Title: GRB2-associated and regulator of MAPK protein 2 (GAREM2), Homo sapiens

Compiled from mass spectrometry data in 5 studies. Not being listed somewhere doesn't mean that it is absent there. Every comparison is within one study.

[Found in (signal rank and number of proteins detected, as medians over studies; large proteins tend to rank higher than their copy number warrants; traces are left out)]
- iPSC-derived cardiomyocytes; rank 7200 of 11000 (1 study)

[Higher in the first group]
- Ngn2-induced neurons (18 days) vs hiPSCs — human hiPSC-derived Ngn2-induced neurons vs human hiPSCs — 14x (n=2)
- day 14 of neuronal induction vs undifferentiated iPSCs — human iPSC-derived cells carrying doxycycline-inducible NGN2, cultured feeder-free — quantified only in Day 14 neurons (n=3)
- day 7 of neuronal differentiation vs undifferentiated iPSCs — human KOLF2.1J iPSCs differentiated into neurons in culture — 5.8x (n=5)
- day 10 of neuronal differentiation vs undifferentiated iPSCs — human KOLF2.1J iPSCs differentiated into neurons in culture — 11x (n=5)
- day 14 of neuronal differentiation vs undifferentiated iPSCs — human KOLF2.1J iPSCs differentiated into neurons in culture — 13x (n=5)
- day 21 of neuronal differentiation vs undifferentiated iPSCs — human KOLF2.1J iPSCs differentiated into neurons in culture — 16x (n=5)
- day 28 of neuronal differentiation vs undifferentiated iPSCs — human KOLF2.1J iPSCs differentiated into neurons in culture — 15x (n=5)
- day 3 vs day 0 of neuronal induction, 2D culture — human ReNcell neural stem cells differentiated into neurons — 2x (n=2)
- day 8 vs day 0 of neuronal induction, 2D culture — human ReNcell neural stem cells differentiated into neurons — 1.8x (n=2)
- day 18 vs day 0 of neuronal induction, 2D culture — human ReNcell neural stem cells differentiated into neurons — 1.9x (n=2)
- day 8 vs day 0 of neuronal induction, 3D culture — human ReNcell neural stem cells differentiated into neurons — 1.4x (n=2)